== Histidine/lysine/arginine/ornithine transport ATP-binding protein HisP (hisP) in Escherichia coli ==

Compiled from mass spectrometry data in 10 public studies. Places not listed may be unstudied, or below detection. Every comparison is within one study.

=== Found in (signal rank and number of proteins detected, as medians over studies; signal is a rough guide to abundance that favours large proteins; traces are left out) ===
* biofilm [#1700 of 2400 (1 study)]
* cultured cells (Escherichia coli with Escherichia virus T7) [#1800 of 2700 (1 study)]

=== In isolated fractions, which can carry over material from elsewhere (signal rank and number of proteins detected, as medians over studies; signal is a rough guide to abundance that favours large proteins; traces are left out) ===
* cultured cells, membranes [#230 of 1300 (1 study)]
* cultured cells, membrane vesicles, gradient fraction 4 [#560 of 2000 (1 study)]

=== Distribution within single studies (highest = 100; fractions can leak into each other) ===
* fractions of cultured cells: membrane vesicles, gradient fraction 4 100, membrane vesicles, gradient fraction 3 93, membrane vesicles, gradient fraction 5 82, membrane vesicles, gradient fraction 6 65, down to membrane vesicles 36

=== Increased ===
* Escherichia coli W3110 Δrha cells carrying a rhamnose-inducible expression vector, grown in LB; periplasmic hGH production (OmpA signal peptide) vs empty vector: quantified only in OmpA-hGH (n=3)
* Escherichia coli K-12 MG1655 cells grown in Gutnick minimal medium and nitrogen-starved for 24 h; hfq deletion vs wild type: 1.5-fold (n=3)
* Escherichia coli ATCC 25922 grown to early stationary phase in Mueller-Hinton broth; nitroxoline-resistant mutant M7 vs wild type: 1.6-fold (n=4)
* Escherichia coli BW25113 cells grown in M9 minimal medium; argR deletion vs wild type, both in glucose plus L-arginine: 1.8-fold (n=3)

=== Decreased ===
* Escherichia coli K-12 MG1655 cultures; lon E240K suppressor vs rnpA49 parent, both at 30 C: 1.3-fold (n=2)
* Escherichia coli K-12 MG1655 cultures; lon E240K suppressor vs rnpA49 parent, both at 40 C: 1.5-fold (n=2)
* Escherichia coli BW25113 cells grown in Mueller Hinton broth, stationary phase; tolC ybjP double deletion vs wild type, stationary phase: 2-fold (n=3)